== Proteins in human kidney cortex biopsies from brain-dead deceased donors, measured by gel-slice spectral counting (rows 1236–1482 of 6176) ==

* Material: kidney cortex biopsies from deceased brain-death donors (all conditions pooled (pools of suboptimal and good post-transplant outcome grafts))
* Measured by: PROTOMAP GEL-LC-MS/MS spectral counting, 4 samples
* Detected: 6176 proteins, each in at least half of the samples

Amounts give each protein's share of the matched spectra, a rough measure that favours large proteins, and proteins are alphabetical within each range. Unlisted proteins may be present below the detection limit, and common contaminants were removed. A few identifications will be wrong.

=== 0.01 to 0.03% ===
symbol	description
ABLIM1	Actin-binding LIM protein 1
ACOT7	Cytosolic acyl coenzyme A thioester hydrolase
ACTR1A	Alpha-centractin
ANKFY1	Rabankyrin-5
ANXA3	Annexin A3
AP1M1	AP-1 complex subunit mu-1
API5	Apoptosis inhibitor 5
APMAP	Adipocyte plasma membrane-associated protein
APOO	MICOS complex subunit MIC26
ARFGEF1	Brefeldin A-inhibited guanine nucleotide-exchange protein 1
ARHGDIB	Rho GDP-dissociation inhibitor 2
ASPH	Aspartyl/asparaginyl beta-hydroxylase
ATP6V0A4	V-type proton ATPase 116 kDa subunit a 4
ATP6V1B1	V-type proton ATPase subunit B, kidney isoform
BCAT2	Branched-chain-amino-acid aminotransferase, mitochondrial
BPNT1	3'(2'),5'-bisphosphate nucleotidase 1
BZW1	eIF5-mimic protein 2
C4BPA	C4b-binding protein alpha chain
CAD	Multifunctional protein CAD
CARS2	Probable cysteine--tRNA ligase, mitochondrial
CBR4	3-oxoacyl-[acyl-carrier-protein] reductase
CD59	CD59 glycoprotein
CD9	CD9 antigen
CDC37	Hsp90 co-chaperone Cdc37
CFL2	Cofilin-2
CGN	Cingulin
CHMP2A	Charged multivesicular body protein 2a
CLPB	Mitochondrial disaggregase
CNPY2	Protein canopy homolog 2
COMT	Catechol O-methyltransferase
COPS2	COP9 signalosome complex subunit 2
COQ9	Ubiquinone biosynthesis protein COQ9, mitochondrial
CPPED1	Serine/threonine-protein phosphatase CPPED1
CRK	Adapter molecule crk
CRP	C-reactive protein
CSTB	Cystatin-B
CTSZ	Cathepsin Z
CUL1	Cullin-1
CYP27A1	Sterol 26-hydroxylase, mitochondrial
DBN1	Drebrin
DDAH2	Putative hydrolase DDAH2
DMXL1	DmX-like protein 1
DNPEP	Aspartyl aminopeptidase
DOCK1	Dedicator of cytokinesis protein 1
EDF1	Endothelial differentiation-related factor 1
EHD3	EH domain-containing protein 3
EIF2S1	Eukaryotic translation initiation factor 2 subunit 1
EIF3E	Eukaryotic translation initiation factor 3 subunit E
EIF4H	Eukaryotic translation initiation factor 4H
ENDOD1	Endonuclease domain-containing 1 protein
ENTPD5	Nucleoside diphosphate phosphatase ENTPD5
EPCAM	Epithelial cell adhesion molecule
EPS15L1	Epidermal growth factor receptor substrate 15-like 1
EPS8	Epidermal growth factor receptor kinase substrate 8
ERMP1	Endoplasmic reticulum metallopeptidase 1
FDXR	NADPH:adrenodoxin oxidoreductase, mitochondrial
FKBP1A	Peptidyl-prolyl cis-trans isomerase FKBP1A
FKBP2	Peptidyl-prolyl cis-trans isomerase FKBP2
FKBP5	Peptidyl-prolyl cis-trans isomerase FKBP5
FMO5	Flavin-containing monooxygenase 5
GALE	UDP-glucose 4-epimerase
GBF1	Golgi-specific brefeldin A-resistance guanine nucleotide exchange factor 1
GDI1	Rab GDP dissociation inhibitor alpha
GIPC2	PDZ domain-containing protein GIPC2
GM2A	Ganglioside GM2 activator
GNAS	Guanine nucleotide-binding protein G(s) subunit alpha isoforms short
GNG12	Guanine nucleotide-binding protein G(I)/G(S)/G(O) subunit gamma-12
GPHN	Gephyrin
GPX1	Glutathione peroxidase 1
GSPT1	Eukaryotic peptide chain release factor GTP-binding subunit ERF3A
GSTA2	Glutathione S-transferase A2
GSTM1	Glutathione S-transferase Mu 1
H2AC20	Histone H2A type 2-C
HARS1	Histidine--tRNA ligase, cytoplasmic
HCFC1	Host cell factor 1
HEATR5B	HEAT repeat-containing protein 5B
HGS	Hepatocyte growth factor-regulated tyrosine kinase substrate
HLA-A	HLA class I histocompatibility antigen, A alpha chain
HMOX1	Heme oxygenase 1
HNMT	Histamine N-methyltransferase
HNRNPDL	Heterogeneous nuclear ribonucleoprotein D-like
HOOK1	Protein Hook homolog 1
HSD17B11	Estradiol 17-beta-dehydrogenase 11
IDE	Insulin-degrading enzyme
IDH3G	Isocitrate dehydrogenase [NAD] subunit gamma, mitochondrial
ILF2	Interleukin enhancer-binding factor 2
IPO7	Importin-7
IST1	IST1 homolog
ISYNA1	Inositol-3-phosphate synthase 1
ITGA2	Integrin alpha-2
ITPR2	Inositol 1,4,5-trisphosphate-gated calcium channel ITPR2
KBTBD11	Kelch repeat and BTB domain-containing protein 11
KGD4	Alpha-ketoglutarate dehydrogenase component 4
L1CAM	Neural cell adhesion molecule L1
L2HGDH	L-2-hydroxyglutarate dehydrogenase, mitochondrial
LACTB	Serine beta-lactamase-like protein LACTB, mitochondrial
LAMA1	Laminin subunit alpha-1
LAMTOR1	Ragulator complex protein LAMTOR1
LANCL1	Glutathione S-transferase LANCL1
LCP1	Plastin-2
LMAN1	Protein ERGIC-53
LMO7	LIM domain only protein 7
LNPEP	Leucyl-cystinyl aminopeptidase
LTF	Lactotransferrin
MAP7	Ensconsin
MAPT	Microtubule-associated protein tau
ME2	NAD-dependent malic enzyme, mitochondrial
MECP2	Methyl-CpG-binding protein 2
MFN2	Mitofusin-2
MLEC	Malectin
MPC1	Mitochondrial pyruvate carrier 1
MPRIP	Myosin phosphatase Rho-interacting protein
MRC1	Macrophage mannose receptor 1
MT-ND1	NADH-ubiquinone oxidoreductase chain 1
MTCH1	Mitochondrial carrier homolog 1
MYO18A	Unconventional myosin-XVIIIa
MYO5B	Unconventional myosin-Vb
NAGK	N-acetyl-D-glucosamine kinase
NAMPT	Nicotinamide phosphoribosyltransferase
NANS	N-acetylneuraminate-9-phosphate synthase
NAP1L4	Nucleosome assembly protein 1-like 4
NAXE	NAD(P)H-hydrate epimerase
NDUFA2	NADH dehydrogenase [ubiquinone] 1 alpha subcomplex subunit 2
NEDD8	Ubiquitin-like protein NEDD8
NHERF2	Na(+)/H(+) exchange regulatory cofactor NHE-RF2
NPLOC4	Nuclear protein localization protein 4 homolog
NSFL1C	NSFL1 cofactor p47
NUDT5	ADP-sugar pyrophosphatase
NUP205	Nuclear pore complex protein Nup205
OSBPL8	Oxysterol-binding protein-related protein 8
OTUB1	Ubiquitin thioesterase OTUB1
PALM2AKAP2	PALM2-AKAP2 fusion protein
PCBP2	Poly(rC)-binding protein 2
PDLIM1	PDZ and LIM domain protein 1
PDLIM7	PDZ and LIM domain protein 7
PDXDC1	Pyridoxal-dependent decarboxylase domain-containing protein 1
PFKFB2	6-phosphofructo-2-kinase/fructose-2,6-bisphosphatase 2
PGRMC2	Membrane-associated progesterone receptor component 2
PLAA	Phospholipase A-2-activating protein
PLEKHA5	Pleckstrin homology domain-containing family A member 5
PLEKHA6	Pleckstrin homology domain-containing family A member 6
PLIN3	Perilipin-3
PLPBP	Pyridoxal phosphate homeostasis protein
POLDIP2	Polymerase delta-interacting protein 2
POTEE	POTE ankyrin domain family member E
PRCP	Lysosomal Pro-X carboxypeptidase
PREP	Prolyl endopeptidase
PRKAR1A	cAMP-dependent protein kinase type I-alpha regulatory subunit
PRPF6	Pre-mRNA-processing factor 6
PRXL2A	Peroxiredoxin-like 2A
PSMB2	Proteasome subunit beta type-2
PSMB4	Proteasome subunit beta type-4
PSMB5	Proteasome subunit beta type-5
PSMD11	26S proteasome non-ATPase regulatory subunit 11
PSMD13	26S proteasome non-ATPase regulatory subunit 13
PTGES2	Prostaglandin E synthase 2
PTPN11	Tyrosine-protein phosphatase non-receptor type 11
RAB21	Ras-related protein Rab-21
RAB6A	Ras-related protein Rab-6A
RALB	Ras-related protein Ral-B
RBM14	RNA-binding protein 14
RBM47	RNA-binding protein 47
RDH11	Retinol dehydrogenase 11
RETSAT	All-trans-retinol 13,14-reductase
RGN	Regucalcin
RO60	RNA-binding protein RO60
ROCK2	Rho-associated protein kinase 2
RPL11	Large ribosomal subunit protein uL5
RPL18A	Large ribosomal subunit protein eL20
RPL9	Large ribosomal subunit protein uL6
RPLP0	Large ribosomal subunit protein uL10
RPS21	Small ribosomal subunit protein eS21
RPS24	Small ribosomal subunit protein eS24
RPS25	Small ribosomal subunit protein eS25
RPS28	Small ribosomal subunit protein eS28
RUVBL1	RuvB-like 1
S100A4	Protein S100-A4
SAA2	Serum amyloid A-2 protein
SAMHD1	Deoxynucleoside triphosphate triphosphohydrolase SAMHD1
SARS2	Serine--tRNA ligase, mitochondrial
SAT2	Thialysine N-epsilon-acetyltransferase
SBDS	Ribosome maturation protein SBDS
SCCPDH	Saccharopine dehydrogenase-like oxidoreductase
SCFD1	Sec1 family domain-containing protein 1
SCLY	Selenocysteine lyase
SCO1	Protein SCO1 homolog, mitochondrial
SCRN2	Secernin-2
SDC1	Syndecan-1
SDHC	Succinate dehydrogenase cytochrome b560 subunit, mitochondrial
SERBP1	SERPINE1 mRNA-binding protein 1
SF3B2	Splicing factor 3B subunit 2
SFXN3	Sideroflexin-3
SHPK	Sedoheptulokinase
SKP1	S-phase kinase-associated protein 1
SLC17A3	Sodium-dependent phosphate transport protein 4
SLC22A11	Solute carrier family 22 member 11
SLC22A2	Solute carrier family 22 member 2
SLC25A20	Mitochondrial carnitine/acylcarnitine carrier protein
SLC36A2	Proton-coupled amino acid transporter 2
SMIM24	Small integral membrane protein 24
SNRPD2	Small nuclear ribonucleoprotein Sm D2
SNX12	Sorting nexin-12
SNX27	Sorting nexin-27
SOD3	Extracellular superoxide dismutase [Cu-Zn]
SPCS2	Signal peptidase complex subunit 2
SPG7	Mitochondrial inner membrane m-AAA protease component paraplegin
SPRYD4	SPRY domain-containing protein 4
SRI	Sorcin
SRSF1	Serine/arginine-rich splicing factor 1
SSR4	Translocon-associated protein subunit delta
STMN1	Stathmin
STXBP3	Syntaxin-binding protein 3
SYNE1	Nesprin-1
SYNPO	Synaptopodin
TBRG4	FAST kinase domain-containing protein 4
TIMM44	Mitochondrial import inner membrane translocase subunit TIM44
TMED7	Transmembrane emp24 domain-containing protein 7
TMEM14C	Transmembrane protein 14C
TMT1B	Thiol S-methyltransferase TMT1B
TNPO1	Transportin-1
TNS2	Tensin-2
TPP1	Tripeptidyl-peptidase 1
TPT1	Translationally-controlled tumor protein
TRIM25	E3 ubiquitin/ISG15 ligase TRIM25
TSN	Translin
TUBA1C	Tubulin alpha-1C chain
TXNDC17	Thioredoxin domain-containing protein 17
TXNDC5	Thioredoxin domain-containing protein 5
UBA2	SUMO-activating enzyme subunit 2
UBA6	Ubiquitin-like modifier-activating enzyme 6
UBE2N	Ubiquitin-conjugating enzyme E2 N
UGT1A6	UDP-glucuronosyltransferase 1A6
USP14	Ubiquitin carboxyl-terminal hydrolase 14
USP24	Ubiquitin carboxyl-terminal hydrolase 24
VAPB	Vesicle-associated membrane protein-associated protein B/C
VPS26A	Vacuolar protein sorting-associated protein 26A
VPS35L	VPS35 endosomal protein-sorting factor-like
VWA5A	von Willebrand factor A domain-containing protein 5A
WASHC2A	WASH complex subunit 2A
WDR91	WD repeat-containing protein 91
XPNPEP1	Xaa-Pro aminopeptidase 1
XRN2	5'-3' exoribonuclease 2
YARS1	Tyrosine--tRNA ligase, cytoplasmic
YBX1	Y-box-binding protein 1
ZC3HAV1	Zinc finger CCCH-type antiviral protein 1
ZNF185	Zinc finger protein 185
ZYX	Zyxin